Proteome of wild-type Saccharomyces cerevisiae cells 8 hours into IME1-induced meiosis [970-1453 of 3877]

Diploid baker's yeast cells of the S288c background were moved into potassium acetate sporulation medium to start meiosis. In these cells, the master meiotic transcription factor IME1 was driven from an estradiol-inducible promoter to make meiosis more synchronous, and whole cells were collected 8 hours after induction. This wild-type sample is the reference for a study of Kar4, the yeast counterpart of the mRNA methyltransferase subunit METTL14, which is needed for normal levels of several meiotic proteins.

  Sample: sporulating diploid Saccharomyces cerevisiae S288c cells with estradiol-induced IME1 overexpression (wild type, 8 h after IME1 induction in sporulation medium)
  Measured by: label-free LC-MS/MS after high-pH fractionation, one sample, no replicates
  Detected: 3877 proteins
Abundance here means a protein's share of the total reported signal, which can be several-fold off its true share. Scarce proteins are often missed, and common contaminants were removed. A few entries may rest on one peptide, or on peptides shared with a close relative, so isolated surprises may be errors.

25S rRNA (cytosine(2870)-C(5))-methyltransferase (NOP2): 100 ppm; DNA-binding protein RAP1 (RAP1): 100 ppm; Synaptobrevin homolog YKT6 (YKT6): 100 ppm; 26S proteasome regulatory subunit RPN3 (RPN3): 100 ppm; Protein CAJ1 (CAJ1): 100 ppm; Putative zinc metalloproteinase YIL108W (YIL108W): 100 ppm; Mediator of RNA polymerase II transcription subunit 4 (MED4): 100 ppm; A-factor-processing enzyme (STE23): 100 ppm; Mitogen-activated protein kinase HOG1 (HOG1): 100 ppm; Serine/threonine-protein kinase KIN2 (KIN2): 100 ppm; ADP-ribosylation factor-binding protein GGA1 (GGA1): 100 ppm.
Protein IVY1 (IVY1): 100 ppm; Uncharacterized isomerase YHI9 (YHI9): 100 ppm; Meiotic sister-chromatid recombination protein 6, mitochondrial (MSC6): 100 ppm; Small ribosomal subunit protein mS47 (EHD3): 100 ppm; Protein OPI10 (OPI10): 100 ppm; Cytochrome c oxidase subunit 2 (COX2): 100 ppm; Serine/threonine-protein phosphatase T (PPT1): 100 ppm; Thymidylate synthase (CDC21): 100 ppm; Actin-related protein 2/3 complex subunit 4 (ARC19): 100 ppm; GTP-binding protein YPT1 (YPT1): 100 ppm; Protein MSS51, mitochondrial (MSS51): 100 ppm.
Golgi to ER traffic protein 4 (GET4): 99 ppm; Styryl dye vacuolar localization protein 3 (SVL3): 99 ppm; Pyridoxamine 5'-phosphate oxidase homolog (YPR172W): 99 ppm; Mitochondrial escape protein 2 (YME2): 99 ppm; Ribosome biogenesis protein BRX1 (BRX1): 99 ppm; Pumilio homology domain family member 6 (PUF6): 99 ppm; Histone-lysine N-methyltransferase, H3 lysine-36 specific (SET2): 99 ppm; Fumarate reductase 2 (OSM1): 99 ppm; ATP-dependent RNA helicase DBP3 (DBP3): 99 ppm; Elongator complex protein 1 (IKI3): 99 ppm; Heat shock protein 70 homolog LHS1 (LHS1): 99 ppm.
F-box protein YLR352W (YLR352W): 98 ppm; Uncharacterized membrane protein YML131W (YML131W): 97 ppm; Myosin-3 (MYO3): 97 ppm; ATP-dependent RNA helicase DBP1 (DBP1): 97 ppm; Folylpolyglutamate synthase (MET7): 97 ppm; Mitochondrial import inner membrane translocase subunit TIM23 (TIM23): 97 ppm; Large ribosomal subunit protein uL5m (MRPL7): 96 ppm; LAS seventeen-binding protein 5 (LSB5): 96 ppm; Uncharacterized protein YPR148C (YPR148C): 96 ppm; Homoaconitase, mitochondrial (LYS4): 96 ppm; Uncharacterized protein YLR179C (YLR179C): 96 ppm.
Signal recognition particle subunit SRP72 (SRP72): 95 ppm; Small ribosomal subunit protein mS46 (RSM28): 95 ppm; Adenylyl-sulfate kinase (MET14): 95 ppm; Very-long-chain 3-oxoacyl-CoA reductase (IFA38): 95 ppm; Mannan polymerase complexes subunit MNN9 (MNN9): 95 ppm; Ribosome biogenesis protein ERB1 (ERB1): 95 ppm; Sorting nexin-4 (SNX4): 95 ppm; LSM complex subunit LSM5 (LSM5): 95 ppm; Probable circularly permuted 1,3-beta-glucanase YJL171C (TOH1): 94 ppm; Non-histone chromosomal protein 6B (NHP6B): 94 ppm; Phosphoacetylglucosamine mutase (PCM1): 94 ppm.
5'-AMP-activated protein kinase subunit gamma (SNF4): 93 ppm; Isopentenyl-diphosphate delta-isomerase (IDI1): 93 ppm; Actin cytoskeleton-regulatory complex protein PAN1 (PAN1): 93 ppm; DNA topoisomerase 2 (TOP2): 93 ppm; DNA replication licensing factor MCM3 (MCM3): 93 ppm; Thiosulfate sulfurtransferase RDL2, mitochondrial (RDL2): 93 ppm; Endoplasmic reticulum vesicle protein 25 (ERV25): 93 ppm; Protein adenylyltransferase SelO, mitochondrial (FMP40): 93 ppm; Ras-related protein SEC4 (SEC4): 93 ppm; Monoglyceride lipase (YJU3): 92 ppm; H/ACA ribonucleoprotein complex subunit GAR1 (GAR1): 92 ppm.
Inorganic phosphate transporter PHO86 (PHO86): 92 ppm; Small ribosomal subunit protein mS42 (RSM26): 92 ppm; Phosphate system positive regulatory protein PHO81 (PHO81): 92 ppm; Ubiquitin carboxyl-terminal hydrolase 2 (UBP2): 92 ppm; ISWI chromatin-remodeling complex ATPase ISW1 (ISW1): 92 ppm; Protein PSP2 (PSP2): 91 ppm; Mitochondrial inner membrane i-AAA protease supercomplex subunit YME1 (YME1): 91 ppm; Serine palmitoyltransferase 1 (LCB1): 91 ppm; Ribosomal RNA small subunit methyltransferase NEP1 (EMG1): 90 ppm; Tubulin alpha-3 chain (TUB3): 90 ppm; MIOREX complex component 4 (MRX4): 90 ppm.
Large subunit GTPase 1 (LSG1): 90 ppm; Late secretory pathway protein AVL9 (AVL9): 90 ppm; Endopolyphosphatase (PPN1): 90 ppm; RNA polymerase-associated protein CTR9 (CTR9): 90 ppm; AMP deaminase (AMD1): 90 ppm; Ribosome assembly factor MRT4 (MRT4): 90 ppm; Protein ISD11 (ISD11): 89 ppm; ARF guanine-nucleotide exchange factor 1 (GEA1): 89 ppm; Orotidine 5'-phosphate decarboxylase (URA3): 89 ppm; RNA polymerase II transcriptional coactivator SUB1 (SUB1): 89 ppm; NET1-associated nuclear protein 1 (NAN1): 89 ppm.
Exosome complex exonuclease DIS3 (DIS3): 89 ppm; Ribosome biogenesis protein RLP7 (RLP7): 89 ppm; Protein BCP1 (BCP1): 88 ppm; Glycylpeptide N-tetradecanoyltransferase (NMT1): 88 ppm; LOG family protein YJL055W (YJL055W): 88 ppm; Serine/threonine-protein kinase PTK2/STK2 (PTK2): 88 ppm; Diphthine methyl ester synthase (DPH5): 88 ppm; Probable 26S proteasome regulatory subunit p28 (NAS6): 88 ppm; IMP-specific 5'-nucleotidase 1 (ISN1): 87 ppm; Urea amidolyase (DUR1,2): 87 ppm; Acetyl-CoA carboxylase, mitochondrial (HFA1): 86 ppm.
Haze protective factor 1 (HPF1): 86 ppm; Signal transduction protein MDG1 (MDG1): 86 ppm; Actin-related protein 7 (ARP7): 86 ppm; Ubiquitin carboxyl-terminal hydrolase 3 (UBP3): 86 ppm; Dolichyl-phosphate-mannose--protein mannosyltransferase 2 (PMT2): 86 ppm; Importin subunit beta-3 (PSE1): 86 ppm; Cysteine desulfurase, mitochondrial (NFS1): 86 ppm; Replication factor C subunit 5 (RFC5): 86 ppm; Cytochrome c oxidase subunit 12, mitochondrial (COX12): 86 ppm; Pyruvate kinase 2 (PYK2): 85 ppm; Phosphoribomutase (PRM15): 85 ppm.
Ubiquitin-conjugating enzyme variant MMS2 (MMS2): 85 ppm; Alpha-1,2-mannosyltransferase MNN5 (MNN5): 84 ppm; Casein kinase II subunit alpha' (CKA2): 84 ppm; GPI-anchor transamidase (GPI8): 84 ppm; Pescadillo homolog (NOP7): 84 ppm; Chromatin structure-remodeling complex protein RSC8 (RSC8): 84 ppm; Protein MON2 (MON2): 84 ppm; Sorting assembly machinery 50 kDa subunit (SAM50): 84 ppm; Mitochondrial fission 1 protein (FIS1): 83 ppm; Guanine nucleotide exchange factor SRM1 (SRM1): 83 ppm; tRNA (guanine-N(7)-)-methyltransferase non-catalytic subunit TRM82 (TRM82): 83 ppm.
Replication factor C subunit 3 (RFC3): 83 ppm; Serine/threonine-protein phosphatase PP-Z1 (PPZ1): 83 ppm; F(1)-ATPase inhibitor IF(1), mitochondrial (INH1): 83 ppm; DNA polymerase alpha catalytic subunit A (POL1): 83 ppm; Ribosome biogenesis protein TSR1 (TSR1): 82 ppm; Nuclear protein STH1/NPS1 (STH1): 82 ppm; Protein SEY1 (SEY1): 82 ppm; Nuclear polyadenylated RNA-binding protein NAB2 (NAB2): 82 ppm; Large ribosomal subunit protein uL22B (RPL17B): 82 ppm; E3 ubiquitin-protein ligase HUL5 (HUL5): 82 ppm; Uncharacterized protein YOR289W (YOR289W): 81 ppm.
Large ribosomal subunit protein uL6B (RPL9B): 81 ppm; MEMO1 family protein MHO1 (MHO1): 81 ppm; Xanthine phosphoribosyltransferase 1 (XPT1): 81 ppm; Aldehyde dehydrogenase 5, mitochondrial (ALD5): 81 ppm; Periodic tryptophan protein 1 (PWP1): 81 ppm; Inosine-5'-monophosphate dehydrogenase 4 (IMD4): 81 ppm; Serine/threonine-protein phosphatase PP-Z2 (PPZ2): 80 ppm; Large ribosomal subunit protein eL33B (RPL33B): 80 ppm; 26S proteasome regulatory subunit RPN13 (RPN13): 80 ppm; Phosphopantothenate--cysteine ligase CAB2 (CAB2): 80 ppm; Tubulin-specific chaperone A (RBL2): 80 ppm.
Translation machinery-associated protein 17 (TMA17): 79 ppm; Methylenetetrahydrofolate reductase 2 (MET13): 79 ppm; Mitochondrial phosphate carrier protein 2 (PIC2): 79 ppm; Acyl-coenzyme A oxidase (POX1): 79 ppm; Ribosome-interacting GTPase 2 (RBG2): 79 ppm; Superkiller protein 3 (SKI3): 79 ppm; Sister chromatid cohesion protein PDS5 (PDS5): 79 ppm; Protein HGH1 (HGH1): 79 ppm; Probable phosphoglycerate mutase PMU1 (PMU1): 79 ppm; Glutathione-independent glyoxalase HSP31 (HSP31): 78 ppm; Ubiquitin carboxyl-terminal hydrolase 1 (UBP1): 78 ppm.
Protein phosphatase 2C homolog 2 (PTC2): 78 ppm; Mitochondrial distribution and morphology protein 38 (MDM38): 78 ppm; NADPH-dependent aldehyde reductase ARI1 (ARI1): 78 ppm; Phosphatidylinositol transfer protein SFH5 (SFH5): 78 ppm; FK506-binding protein 4 (FPR4): 78 ppm; Seventh homolog of septin 1 (SHS1): 78 ppm; Large ribosomal subunit protein uL15m (MRPL10): 78 ppm; Repressible acid phosphatase (PHO5): 78 ppm; Nucleoporin NUP157 (NUP157): 78 ppm; Pro-apoptotic serine protease NMA111 (NMA111): 78 ppm; Enolase-phosphatase E1 (UTR4): 77 ppm.
Translation initiation factor eIF2B subunit delta (GCD2): 77 ppm; tRNA pseudouridine synthase 1 (PUS1): 77 ppm; F-actin-capping protein subunit beta (CAP2): 77 ppm; Dolichyl-diphosphooligosaccharide--protein glycosyltransferase subunit 1 (OST1): 77 ppm; LSM complex subunit LSM4 (LSM4): 77 ppm; Verprolin (VRP1): 77 ppm; 2-hydroxyacyl-CoA lyase (PXP1): 76 ppm; Eukaryotic translation initiation factor 6 (TIF6): 76 ppm; Large ribosomal subunit protein uL24A (RPL26A): 76 ppm; Adenylyltransferase and sulfurtransferase UBA4 (UBA4): 76 ppm; Presequence protease, mitochondrial (CYM1): 76 ppm.
Thiamine biosynthetic bifunctional enzyme (THI6): 76 ppm; Increased sodium tolerance protein 2 (IST2): 76 ppm; tRNA (guanine(37)-N(1))-methyltransferase (TRM5): 75 ppm; Cell division control protein 42 (CDC42): 75 ppm; Altered inheritance of mitochondria protein 6 (AIM6): 75 ppm; ADP-ribosylation factor GTPase-activating protein GCS1 (GCS1): 75 ppm; 6-phosphofructo-2-kinase 1 (PFK26): 75 ppm; Peroxisomal membrane protein import receptor PEX19 (PEX19): 75 ppm; Homocitrate dehydratase, mitochondrial (ACO2): 75 ppm; Ubiquitin-like protein SMT3 (SMT3): 74 ppm; Probable alcohol acetyltransferase (IMO32): 74 ppm.
Monothiol glutaredoxin-5, mitochondrial (GRX5): 74 ppm; Protein AFG1 (AFG1): 74 ppm; Dual specificity protein kinase YAK1 (YAK1): 74 ppm; Proteasome subunit beta type-7 (PRE4): 74 ppm; Mitofissin (ATG44): 74 ppm; Endoplasmic oxidoreductin-1 (ERO1): 74 ppm; DNA damage tolerance protein RHC31 (AOS1): 74 ppm; Ribosome-interacting GTPase 1 (RBG1): 74 ppm; Cell division control protein 11 (CDC11): 74 ppm; Ribonuclease T2-like (RNY1): 74 ppm; Aromatic amino acid aminotransferase 2 (ARO9): 74 ppm.
Uncharacterized vacuolar membrane protein YNL115C (YNL115C): 73 ppm; Coatomer subunit zeta (RET3): 73 ppm; GID complex subunit 1 (VID30): 73 ppm; Flap endonuclease 1 (RAD27): 73 ppm; Transcriptional regulatory protein UME1 (UME1): 73 ppm; 2-deoxyglucose-6-phosphate phosphatase 2 (DOG2): 73 ppm; Low-affinity phosphate transporter PHO91 (PHO91): 73 ppm; Putative nitroreductase HBN1 (HBN1): 73 ppm; SED5-binding protein 2 (SFB2): 72 ppm; Ribosome assembly protein RRB1 (RRB1): 72 ppm; Large ribosomal subunit protein uL2m (RML2): 72 ppm.
cAMP-dependent protein kinase type 2 (TPK2): 71 ppm; Alpha-1,2-mannosyltransferase ALG9 (ALG9): 71 ppm; Hydroxymethylpyrimidine/phosphomethylpyrimidine kinase THI20 (THI20): 71 ppm; Antiviral helicase SKI2 (SKI2): 71 ppm; C-22 sterol desaturase ERG5 (ERG5): 71 ppm; Cell division control protein 73 (CDC73): 71 ppm; U3 small nucleolar RNA-associated protein 15 (UTP15): 71 ppm; Epsin-3 (ENT3): 71 ppm; Chromo domain-containing protein 1 (CHD1): 71 ppm; Importin beta SMX1 (SXM1): 71 ppm; Mitochondrial-processing peptidase subunit beta (MAS1): 71 ppm.
26S proteasome regulatory subunit RPN14 (RPN14): 71 ppm; Uridylate kinase (URA6): 70 ppm; 1-acyl-sn-glycerol-3-phosphate acyltransferase (SLC1): 70 ppm; Mitogen-activated protein kinase SLT2/MPK1 (SLT2): 70 ppm; Glutathione S-transferase omega-like 2 (ECM4): 70 ppm; 3'(2'),5'-bisphosphate nucleotidase (MET22): 70 ppm; 6-phosphogluconate dehydrogenase, decarboxylating 2 (GND2): 70 ppm; Actin-related protein 2/3 complex subunit 1 (ARC40): 70 ppm; Uroporphyrinogen-III C-methyltransferase (MET1): 70 ppm; N-alpha-acetyltransferase NAT5 (NAT5): 70 ppm; ATP-dependent bile acid permease (YBT1): 69 ppm.
tRNA(Thr) (cytosine(32)-N(3))-methyltransferase (ABP140): 69 ppm; Outer spore wall assembly protein SHE10 (SHE10): 69 ppm; Small ribosomal subunit protein mS29 (RSM23): 69 ppm; Mitochondrial nuclease (NUC1): 69 ppm; Signal recognition particle receptor subunit alpha homolog (SRP101): 69 ppm; mRNA export factor MEX67 (MEX67): 69 ppm; RNA-binding protein PIN4 (PIN4): 69 ppm; ARF guanine-nucleotide exchange factor 2 (GEA2): 68 ppm; Thioredoxin-3, mitochondrial (TRX3): 68 ppm; Protein STU1 (STU1): 68 ppm; Vacuolar protein sorting-associated protein 21 (VPS21): 68 ppm.
Mitochondrial import inner membrane translocase subunit TIM8 (TIM8): 68 ppm; Dynamin-like GTPase MGM1, mitochondrial (MGM1): 68 ppm; Probable family 17 glucosidase SCW4 (SCW4): 68 ppm; MIOREX complex component 2 (COQ11): 68 ppm; Cytochrome c oxidase subunit 7, mitochondrial (COX7): 68 ppm; 4-hydroxy-4-methyl-2-oxoglutarate aldolase (YER010C): 68 ppm; 3-keto-steroid reductase ERG27 (ERG27): 68 ppm; Nucleoporin POM152 (POM152): 68 ppm; ER-retained PMA1-suppressing protein 1 (EPS1): 67 ppm; Glucosamine 6-phosphate N-acetyltransferase (GNA1): 67 ppm; RQC trigger complex helicase SLH1 (SLH1): 67 ppm.
Mitochondrial inner membrane m-AAA protease component YTA12 (YTA12): 67 ppm; Nucleoporin NUP159 (NUP159): 67 ppm; Chromatin structure-remodeling complex protein RSC6 (RSC6): 67 ppm; tRNA acetyltransferase TAN1 (TAN1): 67 ppm; Mitochondrial RNA-splicing protein MRS1 (MRS1): 66 ppm; Histone H1 (HHO1): 66 ppm; COMPASS component SWD2 (SWD2): 66 ppm; Alpha-1,2-mannosyltransferase MNN2 (MNN2): 66 ppm; Chromatin structure-remodeling complex subunit RSC7 (NPL6): 66 ppm; Protein ERP1 (ERP1): 66 ppm; [PSI+] inducibility protein 3 (PIN3): 66 ppm.
SIT4-associating protein SAP155 (SAP155): 65 ppm; Nucleoporin NUP170 (NUP170): 65 ppm; U3 small nucleolar RNA-associated protein 10 (UTP10): 65 ppm; Mitochondrial intermembrane space cysteine motif-containing protein MIX14 (MIX14): 65 ppm; Calcium-transporting ATPase 2 (PMC1): 65 ppm; ADP-ribosylation factor 2 (ARF2): 65 ppm; Uncharacterized protein YOR020W-A (YOR020W-A): 65 ppm; Polyphosphatase (PPX1): 64 ppm; Protein GLC8 (GLC8): 64 ppm; Large ribosomal subunit protein eL31B (RPL31B): 64 ppm; Nucleolar GTP-binding protein 1 (NOG1): 64 ppm.
Nucleolar protein NET1 (NET1): 64 ppm; Uncharacterized protein YHR138C (YHR138C): 64 ppm; Adenylate cyclase (CYR1): 64 ppm; 60S ribosome subunit biogenesis protein NIP7 (NIP7): 63 ppm; Replication factor A protein 3 (RFA3): 63 ppm; Family of serine hydrolases 1 (FSH1): 63 ppm; Protein EAP1 (EAP1): 63 ppm; DNA mismatch repair protein MSH2 (MSH2): 63 ppm; ER membrane protein complex subunit 1 (EMC1): 63 ppm; DNA replication licensing factor MCM6 (MCM6): 63 ppm; Nucleoporin NIC96 (NIC96): 63 ppm.
Large ribosomal subunit protein mL38 (MRPL35): 63 ppm; Large ribosomal subunit protein uL4m (YML6): 63 ppm; DNA polymerase epsilon catalytic subunit A (POL2): 63 ppm; Guanine nucleotide-binding protein alpha-2 subunit (GPA2): 62 ppm; Ribosome quality control complex subunit 2 (RQC2): 62 ppm; Choline kinase (CKI1): 62 ppm; Tropomyosin-2 (TPM2): 62 ppm; MAP kinase kinase PBS2 (PBS2): 62 ppm; Small ribosomal subunit protein uS10m (RSM10): 62 ppm; U3 small nucleolar RNA-associated protein 8 (UTP8): 62 ppm; Large ribosomal subunit protein uL1m (MRPL1): 61 ppm.
Serine/threonine-protein phosphatase PP2A-2 catalytic subunit (PPH22): 61 ppm; Probable proline--tRNA ligase, mitochondrial (AIM10): 61 ppm; Mitochondrial glycine transporter YMC1 (YMC1): 61 ppm; Protein transport protein SEC61 (SEC61): 61 ppm; Calcium/calmodulin-dependent protein kinase II (CMK2): 61 ppm; ATP-dependent RNA helicase ROK1 (ROK1): 61 ppm; ATPase family gene 2 protein (AFG2): 61 ppm; Uncharacterized protein YMR178W (YMR178W): 61 ppm; Cell division control protein 13 (CDC13): 61 ppm; m7GpppN-mRNA hydrolase (DCP2): 61 ppm; Diadenosine 5',5'''-P1,P4-tetraphosphate phosphorylase 2 (APA2): 61 ppm.
U3 small nucleolar RNA-associated protein 4 (UTP4): 61 ppm; Replication factor C subunit 1 (RFC1): 61 ppm; Protein phosphatase PP2A regulatory subunit B (CDC55): 61 ppm; Small ribosomal subunit protein mS43 (MRP1): 60 ppm; Small ribosomal subunit protein mS45 (MRPS35): 60 ppm; Multiple RNA-binding domain-containing protein 1 (MRD1): 60 ppm; Sodium/potassium exporting P-type ATPase 1 (ENA1): 60 ppm; Iron-sulfur cluster biogenesis chaperone, mitochondrial (SSQ1): 60 ppm; Homocitrate synthase, cytosolic isozyme (LYS20): 60 ppm; DNA-directed RNA polymerase III subunit RPC1 (RPO31): 60 ppm; Small ribosomal subunit protein mS27 (MRP13): 60 ppm.
Hydroxyacylglutathione hydrolase, cytoplasmic isozyme (GLO2): 60 ppm; Ankyrin repeat-containing protein YGL242C (YGL242C): 60 ppm; Ribosome biogenesis protein YTM1 (YTM1): 60 ppm; Proteasome subunit beta type-2 (PUP1): 60 ppm; Vacuolar v-SNARE NYV1 (NYV1): 60 ppm; Sideroflexin FSF1 (FSF1): 59 ppm; Arginine--tRNA ligase, mitochondrial (MSR1): 59 ppm; Ribosome assembly protein SQT1 (SQT1): 59 ppm; Ribosome biogenesis ATPase RIX7 (RIX7): 59 ppm; Altered inheritance of mitochondria protein 24, mitochondrial (AIM24): 59 ppm; Peroxisomal membrane protein LPX1 (LPX1): 59 ppm.
DNA polymerase alpha-binding protein (CTF4): 59 ppm; Mitochondrial 2-oxodicarboxylate carrier 2 (ODC2): 59 ppm; Histone deacetylase RPD3 (RPD3): 59 ppm; Pumilio homology domain family member 4 (PUF4): 59 ppm; Translation initiation factor eIF2B subunit alpha (GCN3): 59 ppm; Protein FMP25, mitochondrial (FMP25): 59 ppm; Mitochondrial outer membrane protein OM14 (OM14): 58 ppm; Ribokinase (RBK1): 58 ppm; Inosine-5'-monophosphate dehydrogenase 2 (IMD2): 58 ppm; Putative ATP-dependent helicase IRC3 (IRC3): 58 ppm; Anthranilate phosphoribosyltransferase (TRP4): 58 ppm.
DNA-directed RNA polymerases I, II, and III subunit RPABC5 (RPB10): 58 ppm; Respiratory growth induced protein 2 (RGI2): 58 ppm; Killer toxin-resistance protein 5 (KRE5): 58 ppm; DNA mismatch repair protein MSH6 (MSH6): 58 ppm; Ubiquitin-like modifier-activating enzyme ATG7 (ATG7): 58 ppm; ATP-dependent helicase NAM7 (NAM7): 57 ppm; GTP-binding protein RHO1 (RHO1): 57 ppm; RNA polymerase-associated protein LEO1 (LEO1): 57 ppm; Nitrogen permease regulator 2 (NPR2): 57 ppm; Small ribosomal subunit protein uS4m (NAM9): 57 ppm; Membrane-anchored lipid-binding protein LAM4 (LAM4): 57 ppm.
tRNA (guanosine(18)-2'-O)-methyltransferase (TRM3): 57 ppm; Small ribosomal subunit protein uS7m (RSM7): 57 ppm; Squalene epoxidase ERG1 (ERG1): 57 ppm; Nucleoporin NUP145 (NUP145): 57 ppm; Replication factor C subunit 4 (RFC4): 57 ppm; Meiotic nuclear division protein 1 (MND1): 56 ppm; Glutamate 5-kinase (PRO1): 56 ppm; V-type proton ATPase subunit G (VMA10): 56 ppm; Translation initiation factor eIF2B subunit beta (GCD7): 56 ppm; Histone H2A.Z (HTZ1): 56 ppm; Uncharacterized protein YDR476C (YDR476C): 56 ppm.
RNA-binding protein MRN1 (MRN1): 56 ppm; GTP cyclohydrolase 1 (FOL2): 56 ppm; MICOS complex subunit MIC27 (MIC27): 55 ppm; tRNA (guanine(26)-N(2))-dimethyltransferase, mitochondrial (TRM1): 55 ppm; Sporulation-specific wall maturation protein (SPS100): 55 ppm; Biotin--protein ligase (BPL1): 55 ppm; Altered inheritance rate of mitochondria protein 29 (AIM29): 55 ppm; DNA damage-inducible protein 1 (DDI1): 54 ppm; Protein PSP1 (PSP1): 54 ppm; GTP-binding protein RHO3 (RHO3): 54 ppm; Protein phosphatase 2C homolog 3 (PTC3): 54 ppm.
Protein DOM34 (DOM34): 54 ppm; Lethal(2) giant larvae protein homolog SRO7 (SRO7): 54 ppm; Cystathionine gamma-synthase (STR2): 54 ppm; Serine/threonine-protein kinase RIO2 (RIO2): 53 ppm; Protein YSC84 (YSC84): 53 ppm; Metal resistance protein YCF1 (YCF1): 53 ppm; Small ribosomal subunit protein uS3m (VAR1): 53 ppm; Oxysterol-binding protein homolog 6 (OSH6): 53 ppm; Putative mitochondrial cysteine synthase (MCY1): 53 ppm; Ribosome assembly protein 1 (RIA1): 53 ppm; Protein phosphatase 2C homolog 7, mitochondrial (PTC7): 53 ppm.
Putative magnesium-dependent phosphatase YER134C (YER134C): 53 ppm; Large ribosomal subunit protein uL11m (MRPL19): 53 ppm; Probable ATP-dependent RNA helicase DHR1 (ECM16): 53 ppm; Nuclear protein localization protein 4 (NPL4): 53 ppm; Protein MLP1 (MLP1): 53 ppm; Prefoldin subunit 5 (GIM5): 53 ppm; Casein kinase I homolog HRR25 (HRR25): 53 ppm; Kynurenine 3-monooxygenase (BNA4): 53 ppm; Protein MAK11 (MAK11): 53 ppm; Mitochondrial import receptor subunit TOM20 (TOM20): 52 ppm; Casein kinase II subunit beta (CKB1): 52 ppm.
Phosphatidylglycerol/phosphatidylinositol transfer protein (NPC2): 52 ppm; Phosphatidylinositol 4-kinase PIK1 (PIK1): 52 ppm; Small ribosomal subunit protein bS1m (MRP51): 52 ppm; Lysophospholipase 1 (PLB1): 52 ppm; Translation machinery-associated protein 7 (TMA7): 52 ppm; Partitioning protein REP2 (REP2): 52 ppm; UBX domain-containing protein 4 (UBX4): 52 ppm; Uncharacterized oxidoreductase YIR035C (YIR035C): 52 ppm; GTPase-activating protein GYP7 (GYP7): 52 ppm; Importin alpha re-exporter (CSE1): 51 ppm; tRNA (guanine-N(7)-)-methyltransferase (TRM8): 51 ppm.
Small ribosomal subunit protein eS19A (RPS19A): 51 ppm; Signal recognition particle subunit SRP21 (SRP21): 51 ppm; Vacuolar-sorting protein BRO1 (BRO1): 51 ppm; Ubiquitin-conjugating enzyme E2 13 (UBC13): 51 ppm; Protein ECM21 (ECM21): 51 ppm; DASH complex subunit SPC34 (SPC34): 51 ppm; 3-oxoacyl-[acyl-carrier-protein] synthase homolog (CEM1): 51 ppm; Transcriptional regulatory protein RCO1 (RCO1): 51 ppm; rDNA transcriptional regulator POL5 (POL5): 51 ppm; General transcriptional corepressor CYC8 (CYC8): 51 ppm; Protein AIM7 (AIM7): 51 ppm.
Uncharacterized hydrolase YOR131C (YOR131C): 51 ppm; Actin-like protein ARP9 (ARP9): 50 ppm; Chromatin structure-remodeling complex protein RSC3 (RSC3): 50 ppm; Chromatin structure-remodeling complex subunit SFH1 (SFH1): 50 ppm; Regulator of ribosome biosynthesis (RRS1): 50 ppm; Protein transport protein SEC1 (SEC1): 50 ppm; ATP-dependent RNA helicase MAK5 (MAK5): 50 ppm; Resistance to glucose repression protein 1 (REG1): 50 ppm; Protein DOP1 (DOP1): 50 ppm; Pre-mRNA-splicing helicase BRR2 (BRR2): 50 ppm; Mitochondrial inner membrane m-AAA protease component YTA10 (AFG3): 50 ppm.
Probable serine/threonine-protein kinase RTK1 (RTK1): 49 ppm; Proteasome-interacting protein CIC1 (CIC1): 49 ppm; Glycerophosphocholine phosphodiesterase GDE1 (GDE1): 49 ppm; Putative 2-hydroxyacid dehydrogenase YGL185C (YGL185C): 49 ppm; Ubiquitin carboxyl-terminal hydrolase 14 (UBP14): 49 ppm; MIOREX complex component 3 (MRX3): 49 ppm; Protein SSP120 (SSP120): 49 ppm; MutS protein homolog 5 (MSH5): 49 ppm; Protein disulfide-isomerase EUG1 (EUG1): 49 ppm; Mediator of RNA polymerase II transcription subunit 16 (SIN4): 49 ppm; Phosphoglycerate mutase 2 (GPM2): 49 ppm.
Casein kinase I homolog 2 (YCK2): 48 ppm; Serine/threonine-protein kinase SKY1 (SKY1): 48 ppm; Cytosine deaminase (FCY1): 48 ppm; Translation initiation factor eIF2B subunit epsilon (GCD6): 48 ppm; CRAL-TRIO domain-containing protein YKL091C (YKL091C): 48 ppm; Inorganic pyrophosphatase, mitochondrial (PPA2): 48 ppm; Uncharacterized protein YHR033W (YHR033W): 48 ppm; Phosphorelay intermediate protein YPD1 (YPD1): 48 ppm; Nucleolar pre-ribosomal-associated protein 2 (URB2): 48 ppm; Vacuolar import and degradation protein 27 (VID27): 48 ppm; Cytochrome c oxidase subunit 8, mitochondrial (COX8): 48 ppm.
Protein transport protein DSL1 (DSL1): 47 ppm; D-serine dehydratase (DSD1): 47 ppm; Nuclear cap-binding protein subunit 2 (CBC2): 47 ppm; Malonyl CoA-acyl carrier protein transacylase, mitochondrial (MCT1): 47 ppm; Trafficking protein particle complex II-specific subunit 120 (TRS120): 47 ppm; Guanosine-diphosphatase (GDA1): 47 ppm; Elongator complex protein 3 (ELP3): 47 ppm; Cystathionine beta-lyase (STR3): 47 ppm; ADP-ribosylation factor GTPase-activating protein GLO3 (GLO3): 47 ppm; 3',5'-cyclic-nucleotide phosphodiesterase 1 (PDE1): 46 ppm; Regulatory protein ADR1 (ADR1): 46 ppm.
60S ribosomal export protein NMD3 (NMD3): 46 ppm; DNA-directed RNA polymerase, mitochondrial (RPO41): 46 ppm; Small ribosomal subunit protein mS26 (PET123): 46 ppm; Small ribosomal subunit protein uS2m (MRP4): 46 ppm; Mitochondrial import receptor subunit TOM5 (TOM5): 46 ppm; Uncharacterized oxidoreductase YNL181W (PBR1): 46 ppm; ATPase-stabilizing factor 15 kDa protein (STF2): 46 ppm; Isoamyl acetate-hydrolyzing esterase (IAH1): 46 ppm; Large ribosomal subunit protein uL10m (MRPL11): 46 ppm; Ribosome biogenesis protein MAK21 (MAK21): 46 ppm; Serine palmitoyltransferase 2 (LCB2): 46 ppm.
Cell wall protein ECM33 (ECM33): 46 ppm; Uncharacterized protein YGL082W (YGL082W): 46 ppm; Importin beta-like protein KAP120 (KAP120): 46 ppm; S-methyl-5'-thioadenosine phosphorylase (MEU1): 46 ppm; Chromatin structure-remodeling complex protein RSC58 (RSC58): 46 ppm; Membrane-bound O-acyltransferase GUP1 (GUP1): 46 ppm; Nicotinamide mononucleotide adenylyltransferase (POF1): 45 ppm; Enhancer of mRNA-decapping protein 3 (EDC3): 45 ppm; Serine/threonine-protein kinase RCK2 (RCK2): 45 ppm; ATP-dependent RNA helicase DRS1 (DRS1): 45 ppm; Probable transcriptional regulatory protein HAH1 (YGR021W): 45 ppm.